VIT_17s0000g00290 (Alpha-mannosidase) in Vitis vinifera [D7SH72]

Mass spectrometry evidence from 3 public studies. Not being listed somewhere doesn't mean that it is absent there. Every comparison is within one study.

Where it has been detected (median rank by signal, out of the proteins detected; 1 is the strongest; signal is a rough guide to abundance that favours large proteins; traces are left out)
• leaf petiole; #230 of 3900 (1 study)
• leaf petiole (Vitis vinifera with Grapevine red blotch virus); #370 of 4000 (1 study)
• berry skin (Vitis vinifera with Vitis labrusca); #370 of 820 (1 study)
• berry skin; #430 of 1000 (1 study)
• berry skin (Vitis vinifera with Vitis berlandieri with Vitis riparia); #430 of 1000 (1 study)
• leaf; #1000 of 2300 (1 study)
• berry mesocarp; #800 of 1400 (1 study)
• leaf (Vitis vinifera with Grapevine red blotch virus); #1200 of 2400 (1 study)
• young leaf (Vitis vinifera with Grapevine red blotch virus); #1400 of 2400 (1 study)
• young leaf; #1400 of 2400 (1 study)

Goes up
• berry mesocarp of Niagara Rosada grapevine | veraison vs pre-veraison | 1.7-fold (n=3)